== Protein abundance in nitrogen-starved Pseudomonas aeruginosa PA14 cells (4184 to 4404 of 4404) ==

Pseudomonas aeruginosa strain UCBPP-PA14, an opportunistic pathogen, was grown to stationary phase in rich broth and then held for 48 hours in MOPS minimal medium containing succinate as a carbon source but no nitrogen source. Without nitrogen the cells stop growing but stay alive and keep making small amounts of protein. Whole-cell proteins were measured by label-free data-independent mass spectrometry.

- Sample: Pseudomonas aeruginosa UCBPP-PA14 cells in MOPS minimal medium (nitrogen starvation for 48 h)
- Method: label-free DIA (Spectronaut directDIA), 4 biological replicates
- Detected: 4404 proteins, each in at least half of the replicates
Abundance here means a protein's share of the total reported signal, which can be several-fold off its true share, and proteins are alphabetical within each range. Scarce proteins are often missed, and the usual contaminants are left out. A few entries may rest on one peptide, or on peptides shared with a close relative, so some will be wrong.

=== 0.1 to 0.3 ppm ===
amiA (N-acetylmuramoyl-L-alanine amidase); ankB (Ankyrin-like protein); arsR (Arsenic resistance transcriptional regulator); cobD (Cobalamin biosynthesis protein CobD); cyoB (Cytochrome bo(3) ubiquinol oxidase subunit 1); czcC (Cobalt/zinc/cadmium efflux RND transporter, outer membrane protein, CzcC family); exaE (Putative wo-component response regulator); fepC (Ferric enterobactin transport protein FepC); hldD (ADP-L-glycero-D-manno-heptose-6-epimerase); mgtA (Magnesium-transporting ATPase, P-type 1); mltB1 (Soluble and membrane-bound lytic transglycosylase); mtlY (Xylulose kinase); nirM (Cytochrome C8); norC (Nitric-oxide reductase subunit C); nosL (Putative nitrous oxide reductase protein); PA14_00420 (Putative histidine phosphotransfer domain); PA14_00740 (Putative lipoprotein); PA14_01080 (Type VI secretion system baseplate subunit TssG); PA14_02740 (Putative aldolase); PA14_02890 (Nucleoside-binding protein); PA14_02960 (AP_endonuc_2 domain-containing protein); PA14_04210 (Putative amino acid transporter); PA14_06280 (Uncharacterized protein); PA14_08500 (Putative integral membrane protein); PA14_10360 (DUF5862 domain-containing protein); PA14_10840 (Putative dehydrogenase); PA14_11240 (Putative transcriptional regulator).
PA14_12440 (Possible transcriptional regulator acrR family); PA14_13360 (Tox-REase-5 domain-containing protein); PA14_14450 (DNA polymerase III subunit chi); PA14_15750 (ZnF_CDGSH domain-containing protein); PA14_15910 (Putative Lysophospholipase); PA14_17650 (tRNA-uridine aminocarboxypropyltransferase); PA14_19020 (Uncharacterized protein); PA14_20550 (Lipoprotein); PA14_21720 (Putative transcriptional regulator, AraC family); PA14_21920 (Putative permease of ABC transporter); PA14_22210 (Uncharacterized protein); PA14_24350 (Putative two-component system regulatory protein); PA14_24720 (Histidine kinase); PA14_25140 (Uncharacterized protein); PA14_25930 (Putative cobalamin biosynthesis protein); PA14_26330 (Putative transcriptional regulator, AraC family); PA14_27050 (Putative transglycosylase, SLT family); PA14_27490 (Uncharacterized protein); PA14_28600 (DUF3509 domain-containing protein); PA14_29320 (Putative NADH dehydrogenase, FAD-containing subunit); PA14_31310 (Uncharacterized protein); PA14_31620 (Putative ABC-type periplasmic phosphate-binding protein); PA14_31740 (Transmembrane protein); PA14_32650 (Probable glutathione S-transferase); PA14_33050 (Uncharacterized protein); PA14_33430 (Putative pirin-related protein); PA14_33980 (Uncharacterized protein).
PA14_35780 (Ferritin-like domain-containing protein); PA14_35980 (Putative acyl-CoA dehydrogenase); PA14_36130 (Tripartite tricarboxylate transporter substrate binding protein); PA14_36470 (DUF1652 domain-containing protein); PA14_36780 (Protein MgtC); PA14_36890 (Putative metallothionein); PA14_36900 (PLDc_N domain-containing protein); PA14_36960 (Putative Na+/H+ antiporter); PA14_39180 (Putative membrane protein); PA14_40010 (Uncharacterized protein); PA14_40040 (Putative penicillin acylase); PA14_40370 (Fanconi-associated nuclease); PA14_40730 (Probable RNA methyltransferase PA14_40730); PA14_42750 (Putative MFS metabolite transporter); PA14_42840 (Smr domain-containing protein); PA14_42920 (Type VI secretion system baseplate subunit TssK); PA14_43490 (Putative cyanate MFS transporter); PA14_43910 (DUF599 family protein); PA14_45170 (Putative oxidoreductase); PA14_45890 (Putative RND efflux transporter); PA14_46110 (Putative sodium:solute symport protein); PA14_46260 (NTP_transf_2 domain-containing protein); PA14_46270 (DNA helicase); PA14_46660 (Putative sigma-70 factor, ECF subfamily); PA14_47410 (UPF0260 protein PA14_47410); PA14_47750 (Putative nitroreductase); PA14_48310 (Putative transcriptional regulator).
PA14_49570 (Probable amino acid permease); PA14_51110 (Probable enoyl-CoA hydratase/isomerase); PA14_51120 (Probable acyl-CoA dehydrogenase); PA14_52520 (Uncharacterized protein); PA14_52960 (DUF2790 domain-containing protein); PA14_53880 (PepSY domain-containing protein); PA14_54470 (FAD assembly factor SdhE); PA14_55220 (Probable MFS transporter); PA14_56840 (Putative thiol oxidoreductase); PA14_57240 (Putative peptidase); PA14_58610 (Putative membrane-associated, metal-dependent hydrolase); PA14_58800 (Uncharacterized protein); PA14_58860 (DUF3094 domain-containing protein); PA14_59100 (Helix-turn-helix domain-containing protein); PA14_60130 (Relaxase); PA14_64120 (Transmembrane protein); PA14_64320 (Putative acetyltransferase); PA14_65700 (DUF1249 domain-containing protein); PA14_65810 (Putative acyl-CoA synthetase); PA14_65860 (Histidine kinase); PA14_66050 (Putative acyl-CoA dehydrogenase); PA14_67900 (DUF2164 domain-containing protein); PA14_68290 (Probable C4-dicarboxylate transporter); PA14_68450 (Glycine zipper domain-containing protein); PA14_68470 (Carbon storage regulator); PA14_71340 (Lipoprotein); PA14_72090 (DUF2388 domain-containing protein).
pelF (Putative glycosyltransferase); pfuA (Putative TonB-dependent receptor); phoA (Alkaline phosphatase H); plcH (Phospholipase C); pqqF (Coenzyme PQQ synthesis protein F); pscR (Translocation protein in type III secretion); pslK (Murein biosynthesis integral membrane protein MurJ); rcsB (Putative regulator of capsule synthesis); soxD (Sarcosine oxidase delta subunit); ssuD (Alkanesulfonate monooxygenase); tpnC (Putative tpnA repressor protein); yacG (DNA gyrase inhibitor YacG); yciB (Inner membrane-spanning protein YciB); yfiM (Putative outer membrane lipoprotein).

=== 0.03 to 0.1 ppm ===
alc (Probable allantoicase); arnC (Undecaprenyl-phosphate 4-deoxy-4-formamido-L-arabinose transferase); cobQ (Cobyric acid synthase); ftsQ (Cell division protein FtsQ); gabP (Gamma-aminobutyrate permease); gpI (Putative phage tail protein); hpaA (4-hydroxyphenylacetate 3-monooxygenase large chain); modB (Molybdenum transport system permease); mucC (Positive regulator for alginate biosynthesis MucC); mucK (Cis,cis-muconate transporter MucK); narI (Respiratory nitrate reductase gamma chain); nirN (Putative c-type cytochrome); nirQ (Regulatory protein NirQ); norB (Nitric-oxide reductase subunit B); PA14_00700 (DSBA domain-containing protein); PA14_08060 (Putative tail fiber assembly protein); PA14_08540 (Putative metallopeptidase); PA14_10740 (Spermidine acetyltransferase); PA14_12640 (Uncharacterized protein); PA14_14490 (Putative hydrolase); PA14_15150 (Putative AraC-like transcriptional regulator); PA14_18810 (HOASN domain-containing protein); PA14_19390 (Probable membrane transporter protein); PA14_23170 (Formimidoylglutamase); PA14_23400 (Oligosaccharide repeat unit polymerase); PA14_25370 ((Na+)-NQR maturation NqrM); PA14_27120 (Uncharacterized protein); PA14_27170 (Uncharacterized protein).
PA14_29100 (Putative threonine efflux protein); PA14_29260 (Putative transcriptional regulator); PA14_29340 (Putative hydrolase); PA14_32860 (N-acetyltransferase domain-containing protein); PA14_33190 (FUSC family protein); PA14_34700 (Putative beta lactamase); PA14_35060 (Lipoprotein); PA14_36050 (Probable NAD-dependent aldehyde dehydrogenase); PA14_36060 (FAH family protein); PA14_36070 (Putative enzyme); PA14_37380 (Putative flavin-binding monooxygenase); PA14_37420 (Putative transmembrane sensor protein); PA14_37630 (Putative amino acid permease); PA14_37660 (LysR-type transcriptional regulator); PA14_39470 (Uncharacterized protein); PA14_39720 (Putative amino acid oxidase); PA14_40050 (N-acetyltransferase domain-containing protein); PA14_45470 (Putative glutathione S-transferase); PA14_45850 (Inner membrane protein); PA14_46370 (Histidine kinase); PA14_52910 (MaoC_dehydrat_N domain-containing protein); PA14_53580 (Uncharacterized protein); PA14_54900 (Sacchrp_dh_NADP domain-containing protein); PA14_55540 (Probable transmembrane sensor); PA14_59590 (DUF4440 domain-containing protein); PA14_60030 (Uncharacterized protein); PA14_60540 (Uncharacterized protein); PA14_60930 (YbdD/YjiX family protein).
PA14_70230 (UPF0758 protein PA14_70230); PA14_70780 (Putative peptidase); PA14_71830 (DUF3142 domain-containing protein); PA14_72220 (Amino acid abc transporter substrate-binding paat family protein); pilL2 (Type IV B pilus protein); prtN (Transcriptional regulator PrtN); psecoA (Putative coenzyme A transferase); tauD (TauD); tnpR (Putative resolvase, essential for transposition); trbI (TrbI-like protein).

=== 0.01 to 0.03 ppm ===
aroP2 (Aromatic amino acid transport protein AroP2); gpD (Putative phage late control gene D protein); lcdH (L-carnitine dehydrogenase); PA14_01110 (Phage_base_V domain-containing protein); PA14_15560 (Uncharacterized protein); PA14_17510 (Putative TolB-like translocation protein); PA14_33120 (Uncharacterized protein); PA14_35940 (Putative Acyl-CoA synthetase); PA14_38190 (Methyltransf_11 domain-containing protein); PA14_38770 (Putative dipeptidyl aminopeptidase); PA14_44560 (Putative flavin-containing monooxygenase); PA14_47000 (Putative oxidoreductase, FMN-binding); PA14_47250 (DUF4440 domain-containing protein); PA14_48560 (Phytanoyl-CoA dioxygenase family protein); PA14_52090 (DUF2024 family protein); PA14_60000 (Integrating conjugative element protein); pcr1 (TyeA domain-containing protein); pyrQ (Dihydroorotase).
rebB2 (R body protein RebB-like protein); rpoH (RNA polymerase sigma factor RpoH).

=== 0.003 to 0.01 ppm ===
flgJ (Muramidase FlgJ); gpW (Putative baseplate assembly protein W); PA14_02520 (DUF3079 domain-containing protein); PA14_07410 (Knr4/Smi1-like domain-containing protein); PA14_24710 (Putative two-component response regulator); PA14_26165 (Uncharacterized protein); PA14_26485 (Probable oxidoreductase); PA14_39140 (Transmembrane protein); PA14_43580 (Putative transcriptional regulator); rebB1 (R body protein RebB-like protein).

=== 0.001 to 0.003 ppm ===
azoR (FMN dependent NADH:quinone oxidoreductase).

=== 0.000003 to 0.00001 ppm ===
hxcQ (Probable type II secretion system protein); PA14_33360 (Uncharacterized protein).